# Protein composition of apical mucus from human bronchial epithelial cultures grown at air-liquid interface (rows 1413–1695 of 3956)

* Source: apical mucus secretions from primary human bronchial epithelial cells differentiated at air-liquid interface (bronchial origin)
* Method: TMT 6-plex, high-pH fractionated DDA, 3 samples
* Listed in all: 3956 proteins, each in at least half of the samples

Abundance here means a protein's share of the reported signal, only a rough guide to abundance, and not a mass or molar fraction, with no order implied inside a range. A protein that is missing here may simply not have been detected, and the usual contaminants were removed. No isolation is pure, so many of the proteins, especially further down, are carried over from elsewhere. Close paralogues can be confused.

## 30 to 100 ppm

| Gene | Protein | Annotated in |
| --- | --- | --- |
| ABCF3 | ATP-binding cassette sub-family F member 3 |  |
| ABI1 | Abl interactor 1 | cytoplasm and nucleus |
| ACAD9 | Complex I assembly factor ACAD9, mitochondrial | mitochondrion |
| ACADSB | Short/branched chain specific acyl-CoA dehydrogenase, mitochondrial | mitochondrion |
| ACBD3 | Golgi resident protein GCP60 | Golgi and mitochondrion |
| ACOT7 | Cytosolic acyl coenzyme A thioester hydrolase | cytoplasm and cytosol |
| ACP2 | Lysosomal acid phosphatase | lysosome |
| ACY1 | Aminoacylase-1 | cytoplasm |
| ADD1 | Alpha-adducin | cytoplasm and cytoskeleton |
| ADH7 | All-trans-retinol dehydrogenase [NAD(+)] ADH7 | cytoplasm |
| ADPRS | ADP-ribosylhydrolase ARH3 | nucleus and cytoplasm |
| ADSS1 | Adenylosuccinate synthetase isozyme 1 | cytoplasm |
| ADSS2 | Adenylosuccinate synthetase isozyme 2 | cytoplasm and mitochondrion |
| AGO1 | Protein argonaute-1 | cytoplasm and p-body |
| AK4 | Adenylate kinase 4, mitochondrial | mitochondrion |
| AKAP12 | A-kinase anchor protein 12 | cytoplasm and cell cortex |
| ALDH16A1 | Aldehyde dehydrogenase family 16 member A1 |  |
| ALDH18A1 | Delta-1-pyrroline-5-carboxylate synthase | mitochondrion |
| ALOX15B | Polyunsaturated fatty acid lipoxygenase ALOX15B | nucleus and cytoplasm |
| ANKFY1 | Rabankyrin-5 | cytoplasm and endosome membrane |
| ANO6 | Anoctamin-6 | cell membrane |
| ANP32A | Acidic leucine-rich nuclear phosphoprotein 32 family member A | nucleus and cytoplasm |
| APMAP | Adipocyte plasma membrane-associated protein | membrane |
| ARFGEF2 | Brefeldin A-inhibited guanine nucleotide-exchange protein 2 | cytoplasm and membrane |
| ARMT1 | Damage-control phosphatase ARMT1 |  |
| ASPH | Aspartyl/asparaginyl beta-hydroxylase | endoplasmic reticulum and sarcoplasmic reticulum membrane |
| ATL3 | Atlastin-3 | endoplasmic reticulum |
| ATP13A3 | Polyamine-transporting ATPase 13A3 | recycling endosome membrane and early endosome membrane |
| ATP2B4 | Plasma membrane calcium-transporting ATPase 4 | cell membrane and cell projection |
| ATP5IF1 | ATPase inhibitor, mitochondrial | mitochondrion |
| ATP5PB | ATP synthase peripheral stalk subunit b, mitochondrial | mitochondrion |
| ATP5PD | ATP synthase peripheral stalk subunit d, mitochondrial | mitochondrion |
| ATP6V0C | V-type proton ATPase 16 kDa proteolipid subunit c | cytoplasmic vesicle and clathrin-coated vesicle membrane |
| ATP6V1B1 | V-type proton ATPase subunit B, kidney isoform | apical cell membrane and basolateral cell membrane |
| ATP6V1C1 | V-type proton ATPase subunit C 1 | cytoplasmic vesicle and secretory vesicle |
| B3GNT2 | N-acetyllactosaminide beta-1,3-N-acetylglucosaminyltransferase 2 | Golgi |
| BOLA2 | BolA-like protein 2 | cytoplasm and nucleus |
| BTD | Biotinidase | secreted and extracellular space |
| BTF3 | Transcription factor BTF3 | cytoplasm and nucleus |
| BUB3 | Mitotic checkpoint protein BUB3 | nucleus and chromosome |
| CA13 | Carbonic anhydrase 13 |  |
| CA2 | Carbonic anhydrase 2 | cytoplasm and cell membrane |
| CADM4 | Cell adhesion molecule 4 | membrane |
| CAMK2G | Calcium/calmodulin-dependent protein kinase type II subunit gamma | sarcoplasmic reticulum membrane |
| CAP2 | Adenylyl cyclase-associated protein 2 | cell membrane |
| CAPN7 | Calpain-7 | nucleus |
| CARHSP1 | Calcium-regulated heat-stable protein 1 | cytoplasm and p-body |
| CASK | Peripheral plasma membrane protein CASK | nucleus and cytoplasm |
| CASP1 | Caspase-1 | cytoplasm and cell membrane |
| CBX3 | Chromobox protein homolog 3 | nucleus |
| CCDC6 | Coiled-coil domain-containing protein 6 | cytoplasm and cytoskeleton |
| CCN2 | CCN family member 2 | secreted and extracellular space |
| CCNY | Cyclin-Y | cell membrane and nucleus |
| CD46 | Membrane cofactor protein | cytoplasmic vesicle and secretory vesicle |
| CDC42BPA | Serine/threonine-protein kinase MRCK alpha | cytoplasm and cell projection |
| CHI3L1 | Chitinase-3-like protein 1 | secreted and extracellular space |
| CHMP5 | Charged multivesicular body protein 5 | cytoplasm and cytosol |
| CIAPIN1 | Anamorsin | cytoplasm and nucleus |
| CKAP5 | Cytoskeleton-associated protein 5 | cytoplasm and cytoskeleton |
| CLSTN3 | Calsyntenin-3 | postsynaptic cell membrane and endoplasmic reticulum |
| CNOT1 | CCR4-NOT transcription complex subunit 1 | cytoplasm and p-body |
| CNTNAP3 | Contactin-associated protein-like 3 | cell membrane and secreted |
| COL17A1 | Collagen alpha-1(XVII) chain | cell junction and hemidesmosome |
| COPG2 | Coatomer subunit gamma-2 | cytoplasm and cytosol |
| COX5A | Cytochrome c oxidase subunit 5A, mitochondrial | mitochondrion |
| CPT2 | Carnitine O-palmitoyltransferase 2, mitochondrial | mitochondrion |
| CRYL1 | Lambda-crystallin homolog | cytoplasm |
| CUL3 | Cullin-3 | nucleus and Golgi |
| CXCL6 | C-X-C motif chemokine 6 | secreted |
| CYB5A | Cytochrome b5 | endoplasmic reticulum and microsome membrane |
| CYCS | Cytochrome c | mitochondrion |
| DBN1 | Drebrin | cytoplasm and cell projection |
| DLAT | Dihydrolipoyllysine-residue acetyltransferase component of pyruvate dehydrogenase complex, mitochondrial | mitochondrion |
| DNAJA2 | DnaJ homolog subfamily A member 2 | membrane |
| DNAJC7 | DnaJ homolog subfamily C member 7 | cytoplasm and nucleus |
| DNAJC8 | DnaJ homolog subfamily C member 8 | nucleus |
| DOCK1 | Dedicator of cytokinesis protein 1 | cytoplasm and membrane |
| DSC2 | Desmocollin-2 | cell membrane and cell junction |
| DUSP3 | Dual specificity protein phosphatase 3 | nucleus and cytoplasm |
| DYNC1I2 | Cytoplasmic dynein 1 intermediate chain 2 | cytoplasm and cytoskeleton |
| ECI1 | Enoyl-CoA delta isomerase 1, mitochondrial | mitochondrion |
| ECPAS | Proteasome adapter and scaffold protein ECM29 | endoplasmic reticulum and endosome |
| EFR3A | Protein EFR3 homolog A | cell membrane and cytoplasm |
| EGF | Pro-epidermal growth factor | membrane |
| EIF2S2 | Eukaryotic translation initiation factor 2 subunit 2 | cytoplasm and cytosol |
| EIF3E | Eukaryotic translation initiation factor 3 subunit E | cytoplasm and nucleus |
| EIF4H | Eukaryotic translation initiation factor 4H | cytoplasm and perinuclear region |
| ELAVL1 | ELAV-like protein 1 | cytoplasm and nucleus |
| EPDR1 | Mammalian ependymin-related protein 1 | lysosome and secreted |
| EPHA2 | Ephrin type-A receptor 2 | cell membrane and cell projection |
| EPHB2 | Ephrin type-B receptor 2 | cell membrane and cell projection |
| ERAP2 | Endoplasmic reticulum aminopeptidase 2 | endoplasmic reticulum |
| ESYT1 | Extended synaptotagmin-1 | endoplasmic reticulum and cell membrane |
| FAM120A | Constitutive coactivator of PPAR-gamma-like protein 1 | cytoplasm and cell membrane |
| FARSA | Phenylalanine--tRNA ligase alpha subunit | cytoplasm |
| FARSB | Phenylalanine--tRNA ligase beta subunit | cytoplasm |
| FLII | Protein flightless-1 homolog | nucleus and cytoplasm |
| FOLR1 | Folate receptor alpha | cell membrane and apical cell membrane |
| GALNT10 | Polypeptide N-acetylgalactosaminyltransferase 10 | Golgi |
| GALNT12 | Polypeptide N-acetylgalactosaminyltransferase 12 | Golgi |
| GCLM | Glutamate--cysteine ligase regulatory subunit |  |
| GDF15 | Growth/differentiation factor 15 | secreted |
| GK | Glycerol kinase | mitochondrion and nucleus |
| GMPPA | Mannose-1-phosphate guanylyltransferase regulatory subunit alpha | cytoplasm |
| GMPPB | Mannose-1-phosphate guanylyltransferase catalytic subunit beta | cytoplasm |
| GYG1 | Glycogenin-1 | cytoplasm and nucleus |
| HACD3 | Very-long-chain (3R)-3-hydroxyacyl-CoA dehydratase 3 | endoplasmic reticulum |
| HAGH | Hydroxyacylglutathione hydrolase, mitochondrial | mitochondrion and cytoplasm |
| HGS | Hepatocyte growth factor-regulated tyrosine kinase substrate | cytoplasm and early endosome membrane |
| HK2 | Hexokinase-2 | mitochondrion and cytoplasm |
| HLA-B | HLA class I histocompatibility antigen, B alpha chain | cell membrane and endoplasmic reticulum |
| HMGCL | Hydroxymethylglutaryl-CoA lyase, mitochondrial | mitochondrion and peroxisome |
| HNRNPA0 | Heterogeneous nuclear ribonucleoprotein A0 | nucleus |
| HNRNPDL | Heterogeneous nuclear ribonucleoprotein D-like | nucleus and cytoplasm |
| HNRNPH3 | Heterogeneous nuclear ribonucleoprotein H3 | nucleus |
| HOMER2 | Homer protein homolog 2 | cytoplasm and cell membrane |
| HOMER3 | Homer protein homolog 3 | cytoplasm and postsynaptic density |
| HP1BP3 | Heterochromatin protein 1-binding protein 3 | nucleus and chromosome |
| HS3ST1 | Heparan sulfate glucosamine 3-O-sulfotransferase 1 | Golgi |
| HTRA1 | Serine protease HTRA1 | cell membrane and secreted |
| IFI16 | Gamma-interferon-inducible protein 16 | nucleus and cytoplasm |
| IFI30 | Gamma-interferon-inducible lysosomal thiol reductase | secreted and lysosome |
| IFNAR1 | Interferon alpha/beta receptor 1 | cell membrane and late endosome |
| IGF2BP2 | Insulin-like growth factor 2 mRNA-binding protein 2 | nucleus and cytoplasm |
| IGF2BP3 | Insulin-like growth factor 2 mRNA-binding protein 3 | nucleus and cytoplasm |
| IGFBP4 | Insulin-like growth factor-binding protein 4 | secreted |
| IMUP | Immortalization up-regulated protein | nucleus |
| INHBA | Inhibin beta A chain | secreted |
| IPO5 | Importin-5 | cytoplasm and nucleus |
| IPO7 | Importin-7 | cytoplasm and nucleus |
| IPO9 | Importin-9 | cytoplasm and nucleus |
| ITGB4 | Integrin beta-4 | cell membrane and cell junction |
| KYAT3 | Kynurenine--oxoglutarate transaminase 3 |  |
| LGMN | Legumain | lysosome |
| LRP11 | Low-density lipoprotein receptor-related protein 11 | membrane |
| LRRFIP1 | Leucine-rich repeat flightless-interacting protein 1 | nucleus and cytoplasm |
| LYPLAL1 | Lysophospholipase-like protein 1 | cytoplasm and cytosol |
| MAL2 | Protein MAL2 | cell membrane and apical cell membrane |
| MAN1B1 | Endoplasmic reticulum mannosyl-oligosaccharide 1,2-alpha-mannosidase | endoplasmic reticulum |
| MAP2K3 | Dual specificity mitogen-activated protein kinase kinase 3 |  |
| MARVELD3 | MARVEL domain-containing protein 3 | membrane and cell junction |
| ME2 | NAD-dependent malic enzyme, mitochondrial | mitochondrion |
| MESD | LRP chaperone MESD | endoplasmic reticulum |
| MGAT2 | Alpha-1,6-mannosyl-glycoprotein 2-beta-N-acetylglucosaminyltransferase | Golgi |
| MGAT5 | Alpha-1,6-mannosylglycoprotein 6-beta-N-acetylglucosaminyltransferase A | Golgi and secreted |
| MGST3 | Glutathione S-transferase 3, mitochondrial | mitochondrion |
| MMP3 | Stromelysin-1 | secreted and extracellular space |
| MOB1B | MOB kinase activator 1B | cytoplasm and nucleus |
| MOB2 | MOB kinase activator 2 | nucleus and cytoplasm |
| MOGS | Mannosyl-oligosaccharide glucosidase | endoplasmic reticulum |
| MRTFB | Myocardin-related transcription factor B | nucleus |
| MTPN | Myotrophin | cytoplasm and nucleus |
| MYO1E | Unconventional myosin-Ie | cytoplasm and cytoskeleton |
| NAE1 | NEDD8-activating enzyme E1 regulatory subunit | cell membrane |
| NAGA | Alpha-N-acetylgalactosaminidase | lysosome |
| NAPRT | Nicotinate phosphoribosyltransferase | cytoplasm and cytosol |
| NBL1 | Neuroblastoma suppressor of tumorigenicity 1 | secreted |
| NDRG1 | Protein NDRG1 | cytoplasm and cytosol |
| NDRG2 | Protein NDRG2 | cytoplasm and perinuclear region |
| NECTIN1 | Nectin-1 | cell membrane and cell junction |
| NECTIN2 | Nectin-2 | cell membrane |
| NECTIN4 | Nectin-4 | cell membrane and cell junction |
| NEDD4L | E3 ubiquitin-protein ligase NEDD4-like | cytoplasm and Golgi |
| NID1 | Nidogen-1 | secreted and extracellular space |
| NIPSNAP1 | Protein NipSnap homolog 1 | mitochondrion |
| NIPSNAP2 | Protein NipSnap homolog 2 | mitochondrion |
| NIT1 | Deaminated glutathione amidase | mitochondrion and cytoplasm |
| NOLC1 | Nucleolar and coiled-body phosphoprotein 1 | nucleus and nucleolus |
| NOP56 | Nucleolar protein 56 | nucleus and nucleolus |
| NT5DC1 | 5'-nucleotidase domain-containing protein 1 |  |
| NTN1 | Netrin-1 | secreted and cytoplasm |
| NUMA1 | Nuclear mitotic apparatus protein 1 | nucleus and nucleoplasm |
| NUP93 | Nuclear pore complex protein Nup93 | nucleus and nuclear pore complex |
| OSBP | Oxysterol-binding protein 1 | cytoplasm and cytosol |
| OXSR1 | Serine/threonine-protein kinase OSR1 | cytoplasm |
| P4HA1 | Prolyl 4-hydroxylase subunit alpha-1 | endoplasmic reticulum |
| PAFAH1B3 | Platelet-activating factor acetylhydrolase IB subunit alpha1 | cytoplasm |
| PAICS | Bifunctional phosphoribosylaminoimidazole carboxylase/phosphoribosylaminoimidazole succinocarboxamide synthetase |  |
| PAK4 | Serine/threonine-protein kinase PAK 4 | cytoplasm |
| PALLD | Palladin | cytoplasm and cytoskeleton |
| PALM | Paralemmin-1 | cell membrane and cell projection |
| PARP4 | Protein mono-ADP-ribosyltransferase PARP4 | cytoplasm and nucleus |
| PDAP1 | 28 kDa heat- and acid-stable phosphoprotein |  |
| PDHB | Pyruvate dehydrogenase E1 component subunit beta, mitochondrial | mitochondrion |
| PEPD | Xaa-Pro dipeptidase |  |
| PGGT1B | Geranylgeranyl transferase type-1 subunit beta |  |
| PKN2 | Serine/threonine-protein kinase N2 | cytoplasm and nucleus |
| PLAA | Phospholipase A-2-activating protein | nucleus and cytoplasm |
| PLCB4 | 1-phosphatidylinositol 4,5-bisphosphate phosphodiesterase beta-4 | cell membrane |
| PLCD1 | 1-phosphatidylinositol 4,5-bisphosphate phosphodiesterase delta-1 |  |
| PLEKHS1 | Pleckstrin homology domain-containing family S member 1 |  |
| PMPCB | Mitochondrial-processing peptidase subunit beta | mitochondrion |
| POMGNT1 | Protein O-linked-mannose beta-1,2-N-acetylglucosaminyltransferase 1 | Golgi |
| PPP1R12A | Protein phosphatase 1 regulatory subunit 12A | cytoplasm and cytoskeleton |
| PPP3CA | Protein phosphatase 3 catalytic subunit alpha | cytoplasm and cell membrane |
| PPP5C | Serine/threonine-protein phosphatase 5 | nucleus and cytoplasm |
| PRCP | Lysosomal Pro-X carboxypeptidase | lysosome |
| PRKAA1 | 5'-AMP-activated protein kinase catalytic subunit alpha-1 | cytoplasm and nucleus |
| PROSER2 | Proline and serine-rich protein 2 |  |
| PSMB2 | Proteasome subunit beta type-2 | cytoplasm and nucleus |
| PTBP3 | Polypyrimidine tract-binding protein 3 |  |
| PTHLH | Parathyroid hormone-related protein | secreted and cytoplasm |
| PTP4A2 | Protein tyrosine phosphatase type IVA 2 | cell membrane and early endosome |
| PTPN6 | Tyrosine-protein phosphatase non-receptor type 6 | cytoplasm and nucleus |
| PURB | Transcriptional regulator protein Pur-beta | nucleus |
| QDPR | Dihydropteridine reductase |  |
| RANBP1 | Ran-specific GTPase-activating protein |  |
| RAP2B | Ras-related protein Rap-2b | recycling endosome membrane |
| RBBP7 | Histone-binding protein RBBP7 | nucleus |
| RBBP9 | Serine hydrolase RBBP9 |  |
| RCN2 | Reticulocalbin-2 | endoplasmic reticulum |
| RHEB | GTP-binding protein Rheb | endomembrane system and lysosome |
| RNF213 | E3 ubiquitin-protein ligase RNF213 | cytoplasm and cytosol |
| ROBO1 | Roundabout homolog 1 | cell membrane and cell projection |
| RPL24 | Large ribosomal subunit protein eL24 | cytoplasm |
| RPL27A | Large ribosomal subunit protein uL15 | cytoplasm |
| RPL32 | Large ribosomal subunit protein eL32 | cytoplasm |
| RPL37A | Large ribosomal subunit protein eL43 | cytoplasm |
| RPLP2 | Large ribosomal subunit protein P2 |  |
| RPN2 | Dolichyl-diphosphooligosaccharide--protein glycosyltransferase subunit 2 | endoplasmic reticulum |
| RPS12 | Small ribosomal subunit protein eS12 | cytoplasm and nucleus |
| RPS17 | Small ribosomal subunit protein eS17 | cytoplasm and nucleus |
| RSU1 | Ras suppressor protein 1 |  |
| S100A13 | Protein S100-A13 | cytoplasm and secreted |
| SAE1 | SUMO-activating enzyme subunit 1 | nucleus |
| SAMHD1 | Deoxynucleoside triphosphate triphosphohydrolase SAMHD1 | nucleus and chromosome |
| SCIN | Scinderin | cytoplasm and cytoskeleton |
| SCRN1 | Secernin-1 | cytoplasm |
| SDCBP2 | Syntenin-2 | cytoplasm and nucleus |
| SEC23A | Protein transport protein Sec23A | cytoplasmic vesicle and copii-coated vesicle membrane |
| SEC23B | Protein transport protein Sec23B | cytoplasmic vesicle and copii-coated vesicle membrane |
| SEPTIN6 | Septin-6 | cytoplasm and cytoskeleton |
| SF3B1 | Splicing factor 3B subunit 1 | nucleus |
| SFXN1 | Sideroflexin-1 | mitochondrion |
| SGPL1 | Sphingosine-1-phosphate lyase 1 | endoplasmic reticulum |
| SGSH | N-sulphoglucosamine sulphohydrolase | lysosome |
| SH3PXD2B | SH3 and PX domain-containing protein 2B | cytoplasm and cell projection |
| SIRPB1 | Signal-regulatory protein beta-1 | cell membrane |
| SLC25A11 | Mitochondrial 2-oxoglutarate/malate carrier protein | mitochondrion |
| SLC25A12 | Electrogenic aspartate/glutamate antiporter SLC25A12, mitochondrial | mitochondrion |
| SLC25A13 | Electrogenic aspartate/glutamate antiporter SLC25A13, mitochondrial | mitochondrion |
| SLC2A1 | Solute carrier family 2, facilitated glucose transporter member 1 | cell membrane and melanosome |
| SLC5A5 | Sodium/iodide cotransporter | cell membrane and cytoplasm |
| SMS | Spermine synthase |  |
| SNX9 | Sorting nexin-9 | cytoplasmic vesicle membrane and cell membrane |
| SPECC1 | Cytospin-B | nucleus and membrane |
| SRP14 | Signal recognition particle 14 kDa protein | cytoplasm |
| SRP72 | Signal recognition particle subunit SRP72 | cytoplasm and endoplasmic reticulum |
| SRSF2 | Serine/arginine-rich splicing factor 2 | nucleus and nucleoplasm |
| SRSF3 | Serine/arginine-rich splicing factor 3 | nucleus and cytoplasm |
| SRSF7 | Serine/arginine-rich splicing factor 7 | nucleus and cytoplasm |
| STAT3 | Signal transducer and activator of transcription 3 | cytoplasm and nucleus |
| STC2 | Stanniocalcin-2 | secreted |
| STXBP3 | Syntaxin-binding protein 3 | cytoplasm and cytosol |
| STYK1 | Tyrosine-protein kinase STYK1 | membrane |
| SUCLG1 | Succinate--CoA ligase [ADP/GDP-forming] subunit alpha, mitochondrial | mitochondrion |
| SULT1A1 | Sulfotransferase 1A1 | cytoplasm |
| SULT2B1 | Sulfotransferase 2B1 | cytoplasm and cytosol |
| SYNE2 | Nesprin-2 | nucleus and sarcoplasmic reticulum membrane |
| TBC1D10B | TBC1 domain family member 10B | cytoplasm and cell membrane |
| TBCB | Tubulin-folding cofactor B | cytoplasm and cytoskeleton |
| THUMPD1 | THUMP domain-containing protein 1 |  |
| TKFC | Triokinase/FMN cyclase |  |
| TLL1 | Tolloid-like protein 1 | secreted |
| TMBIM1 | Protein lifeguard 3 | membrane and lysosome |
| TMEM43 | Transmembrane protein 43 | endoplasmic reticulum and nucleus |
| TOM1 | Target of Myb1 membrane trafficking protein | cytoplasm and endosome membrane |
| TRIM16 | Tripartite motif-containing protein 16 | cytoplasm |
| UAP1 | UDP-N-acetylhexosamine pyrophosphorylase | cytoplasm and cytosol |
| UBE2D3 | Ubiquitin-conjugating enzyme E2 D3 | cell membrane and endosome membrane |
| UBE2I | SUMO-conjugating enzyme UBC9 | nucleus and cytoplasm |
| UFL1 | E3 UFM1-protein ligase 1 | endoplasmic reticulum and cytoplasm |
| UGGT2 | UDP-glucose:glycoprotein glucosyltransferase 2 | endoplasmic reticulum |
| ULBP2 | UL16-binding protein 2 | cell membrane and endoplasmic reticulum |
| UQCRFS1P1 | Putative cytochrome b-c1 complex subunit Rieske-like protein 1 | membrane |
| USP6NL | USP6 N-terminal-like protein | Golgi and cytoplasmic vesicle |
| VAPB | Vesicle-associated membrane protein-associated protein B/C | endoplasmic reticulum |
| VASP | Vasodilator-stimulated phosphoprotein | cytoplasm and cytoskeleton |
| VNN2 | Pantetheine hydrolase VNN2 | cell membrane |
| WASL | Actin nucleation-promoting factor WASL | cytoplasm and cytoskeleton |
| YKT6 | Synaptobrevin homolog YKT6 | cytoplasm and cytosol |
| YLPM1 | YLP motif-containing protein 1 | nucleus |
| ZYX | Zyxin | cytoplasm and cytoskeleton |